## Tppp3 Tubulin polymerization-promoting protein family member 3 in Rattus norvegicus [Q5PPN5]

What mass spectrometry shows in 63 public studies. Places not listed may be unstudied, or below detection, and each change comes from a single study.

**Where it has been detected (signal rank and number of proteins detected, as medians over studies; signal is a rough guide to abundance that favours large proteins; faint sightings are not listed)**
trigeminal ganglion  no. 120 of 4800 (1 study)
lung  no. 200 of 5100 (3 studies, 180 to 220)
ependymal cells  no. 100 of 1100 (1 study)
spinal cord  no. 260 of 5500 (4 studies, 220 to 300)
right atrium  no. 290 of 5700 (1 study)
left atrium  no. 310 of 5600 (1 study)
bronchoalveolar lavage fluid  no. 98 of 470 (1 study)
neurointermediate lobe of pituitary  no. 440 of 7400 (2 studies, 370 to 500)
spinal dorsal horn  no. 220 of 1700 (1 study)
cerebellar white matter  no. 420 of 4900 (1 study)
skeletal muscle  no. 400 of 2600 (2 studies, 360 to 450)
muscle  no. 430 of 1400 (1 study)
lateral septum  no. 790 of 3800 (1 study)
right ventricle  no. 960 of 5300 (1 study)
nucleus accumbens  no. 1100 of 5900 (2 studies, 820 to 1300)
left ventricle  no. 1100 of 5400 (1 study)
plantaris muscle  no. 490 of 1100 (1 study)
cerebral cortex  no. 920 of 3900 (1 study)
colon  no. 680 of 1800 (1 study)
medial amygdala  no. 1100 of 4500 (1 study)
brain  no. 970 of 3100 (8 studies, middle half 690 to 1200)
heart  no. 1100 of 4000 (11 studies, middle half 660 to 1900)
heart ventricle  no. 870 of 2100 (1 study)
heart left ventricle  no. 1100 of 3300 (4 studies, 600 to 1500)
cochlea  no. 940 of 2000 (1 study)
hippocampus  no. 1500 of 4400 (9 studies, middle half 1300 to 2500)
cerebellum molecular layer  no. 1900 of 5100 (1 study)
submandibular gland  no. 1800 of 4700 (1 study)
frontal cortex  no. 2100 of 5800 (2 studies, 1300 to 2900)
visual cortex  no. 1300 of 1900 (1 study)
neocortex  no. 1900 of 3300 (1 study)
medial prefrontal cortex  no. 2700 of 4500 (1 study)
cardiomyocytes  no. 3300 of 5500 (1 study)
primitive heart tube  no. 4300 of 7100 (1 study)
INS-1E cells  no. 5400 of 10000 (1 study)
kidney  no. 4900 of 7600 (2 studies, 4800 to 5100)

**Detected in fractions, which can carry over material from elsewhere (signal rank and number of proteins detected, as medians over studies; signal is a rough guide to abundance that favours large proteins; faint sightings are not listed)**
frontal cortex, synaptosomes  no. 1800 of 6700 (1 study)

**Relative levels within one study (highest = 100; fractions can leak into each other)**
right atrium 100, left atrium 79, right ventricle 22, left ventricle 18
lung 100, skeletal muscle 43, heart 20, brain 13, down to spleen 1
lung 100, skeletal muscle 56, testis 2
fractions of INS-1E cells: cytoplasm 100, whole 20

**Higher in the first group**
NHE6 knockout vs wild type, in hippocampus of young (1.5-month-old) male rats: 1.8-fold (n=7)
NHE6 knockout vs wild type, in hippocampus of 8.5-month-old male rats: 1.4-fold (n=7)
Tbx18 transduction vs GFP transduction, in neonatal rat ventricular myocytes in culture: 3.2-fold (n=5)

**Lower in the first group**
TNBS-induced ulcerative colitis vs untreated control, in colon tissue of rats: 2.2-fold (n=3)
bile acid diet (1% w/w, 10 days) vs control diet, in colonic epithelial cells isolated from male Wistar Munich rats: 2.9-fold (n=5)

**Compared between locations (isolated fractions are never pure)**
brain vs liver, in Rattus norvegicus: quantified only in brain (n=3)
defect callus with scaffold vs contralateral bone, non-diabetic rats, 21 days, in femoral bone tissue of rats: 2.3-fold higher (n=4)
defect callus with scaffold vs contralateral bone, diabetic rats, 21 days, in femoral bone tissue of rats: 3.3-fold higher (n=4)
cytoplasm vs total lysate, in Rattus norvegicus INS-1E cells: 3.2-fold higher (n=3)
membrane fraction vs total lysate, in Rattus norvegicus INS-1E cells: quantified only in total (n=3)
kidney vs lung, in Rattus norvegicus: 35-fold lower (n=8, technical repeats)
left atrium vs left ventricle, in heart tissue of rats: 4.3-fold higher (n=3)
liver vs brain, in Rattus norvegicus: quantified only in brain (n=8, technical repeats)
skeletal muscle vs liver, both fresh frozen, in Rattus norvegicus: quantified only in muscle frozen (n=4)
right atrium vs right ventricle, in heart tissue of rats: 4.6-fold higher (n=3)
skeletal muscle vs heart, in Rattus norvegicus: 2.5-fold higher (n=8, technical repeats)